A-type voltage-gated potassium channel KCND2 (Kcnd2) in Rattus norvegicus

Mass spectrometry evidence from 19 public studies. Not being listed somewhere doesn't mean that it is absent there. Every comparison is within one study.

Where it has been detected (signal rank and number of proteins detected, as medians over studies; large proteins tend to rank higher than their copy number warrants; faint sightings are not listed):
- cerebellum molecular layer	no. 970 of 5100 (1 study)
- cerebellar white matter	no. 1500 of 4900 (1 study)
- spinal cord	no. 1900 of 5500 (2 studies, 1400 to 2300)
- hippocampus	no. 1900 of 5200 (6 studies, 1300 to 2700)
- nucleus accumbens	no. 2200 of 5900 (2 studies, 2000 to 2400)
- medial amygdala	no. 2100 of 4500 (1 study)
- medial prefrontal cortex	no. 2200 of 4500 (1 study)
- cerebral cortex	no. 2100 of 3900 (1 study)
- neocortex	no. 2000 of 3300 (1 study)
- frontal cortex	no. 3000 of 6700 (1 study)
- brain	no. 2300 of 3900 (3 studies, 950 to 2700)
- lateral septum	no. 2600 of 3800 (1 study)

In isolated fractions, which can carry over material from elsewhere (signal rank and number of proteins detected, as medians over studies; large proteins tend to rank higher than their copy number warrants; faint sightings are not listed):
- hippocampus, synaptoneurosomes	no. 1100 of 3800 (1 study)

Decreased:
- NHE6 knockout vs wild type, in hippocampus of 8.5-month-old male rats: 1.3× (n=7)

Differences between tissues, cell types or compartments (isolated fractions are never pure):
- brain vs liver, in Rattus norvegicus: quantified only in brain (n=3)